## Cecal contents metabolites of mice with a five-member defined gut community versus germ-free mice

Germ-free male Swiss Webster mice were either left germ-free or colonized for four weeks with five human gut bacteria: Bacteroides thetaiotaomicron, Collinsella aerofaciens, Eubacterium rectale, Parabacteroides distasonis and Edwardsiella tarda. Both groups ate the same standard chow. Cecal contents were profiled by reversed-phase LC-MS in negative mode to find microbiota-dependent metabolites.

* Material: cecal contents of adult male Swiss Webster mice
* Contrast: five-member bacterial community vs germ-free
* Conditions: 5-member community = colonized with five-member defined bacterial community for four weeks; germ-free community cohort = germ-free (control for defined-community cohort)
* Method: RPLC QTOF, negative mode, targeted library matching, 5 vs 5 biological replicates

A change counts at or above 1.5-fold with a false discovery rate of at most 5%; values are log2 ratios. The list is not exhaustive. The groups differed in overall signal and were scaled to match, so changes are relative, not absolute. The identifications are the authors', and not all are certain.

Of 70 compounds compared, 19 were higher and 12 lower in “5-member community” than in “germ-free community cohort”.

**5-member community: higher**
Molecule,Log2 fold change,q
Gulonic acid gamma-lactone,+7.5,4e-06
Hydroxyphenyllactic acid,+7.1,1e-07
Methylmalonic acid or Succinic acid,+4.7,2e-09
Pentadecanoic acid,+4.7,4e-05
Indolelactic acid,+4.5,1e-07
4-Hydroxyphenylacetic acid or Mandelic acid,+4.1,0.0002
N-Acetylglutamic acid,+3.7,5e-06
Pantothenic acid,+2.3,2e-07
Retinoic acid,+1.6,0.01
Malic acid,+1.5,4e-07
Syringic acid,+1.3,0.05
Methionine,+1.0,6e-05
Malonic acid,+0.9,0.001
N-Acetylmethionine,+0.8,0.0001
Fumaric acid or Maleic acid,+0.8,3e-05
Taurine,+0.7,0.007
Isethionic acid,+0.7,0.008

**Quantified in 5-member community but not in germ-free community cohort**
Name,Replicates detected
2-Hydroxy-3-methylpentanoic acid or 2-Hydroxy-4-methylpentanoic acid,5/5
3-Hydroxyisovaleric acid,5/5

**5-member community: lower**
Compound,Log2 fold change,q
Stachyose,-10.0,6e-09
Maltotriose or Raffinose,-7.6,3e-05
3-Ureidopropionic acid or Asparagine or Glycyl-glycine,-2.7,0.0002
Allothreonine or Homoserine,-2.5,1e-07
Lactose,-2.2,4e-07
Guanosine,-1.8,3e-06
Glucuronic acid,-1.7,5e-08
Galactitol or Mannitol,-1.5,9e-07
Glutamine,-1.2,1e-06
Serine,-1.2,8e-06
Gluconic acid,-1.0,5e-06
Tryptophan,-0.9,0.0009

Dietary oligosaccharides, stachyose and a signal for raffinose or maltotriose, are far lower in colonized mice, which fits bacterial fermentation of plant sugars that the host cannot digest. Bacterial products of aromatic amino acids, including hydroxyphenyllactic and indolelactic acids and a signal for 4-hydroxyphenylacetic or mandelic acid, rise sharply. Germ-free mice have an enlarged, watery cecum, so some modest shifts may reflect differences in the material itself. Three sections of each cecum were sampled in this experiment, so the replicates may include repeat samples from fewer mice.